## LACTB (Lactamase beta), Sus scrofa

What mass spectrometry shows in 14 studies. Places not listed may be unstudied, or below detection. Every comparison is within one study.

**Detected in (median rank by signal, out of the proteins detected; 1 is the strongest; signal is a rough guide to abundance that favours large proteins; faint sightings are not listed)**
kidney [rank 570 of 3300 (1 study)]
oocytes [rank 770 of 1700 (1 study)]
anterior pituitary cells [rank 1700 of 6400 (1 study)]
duodenum [rank 1300 of 3500 (1 study)]
liver [rank 1600 of 3700 (2 studies, 1000 to 2100)]
stomach pylorus [rank 1600 of 3000 (1 study)]
pancreas [rank 2400 of 6500 (2 studies, 1800 to 3000)]
right ventricle [rank 2200 of 5000 (1 study)]
left ventricle [rank 2200 of 5000 (1 study)]
jejunum [rank 2100 of 3500 (1 study)]
left atrium [rank 2900 of 5200 (1 study)]
right atrium [rank 2900 of 5200 (1 study)]
pituitary gland [rank 3400 of 6400 (1 study)]
longissimus dorsi muscle [rank 3100 of 5100 (1 study)]
pancreatic ductal organoids [rank 4200 of 8300 (1 study)]
lung [rank 3700 of 6100 (1 study)]
endometrium [rank 3400 of 5100 (1 study)]

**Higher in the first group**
longissimus dorsi muscle of small-body Lijiang pigs | 6 months vs 0 months old, small-body Lijiang pigs | 1.6x (n=3)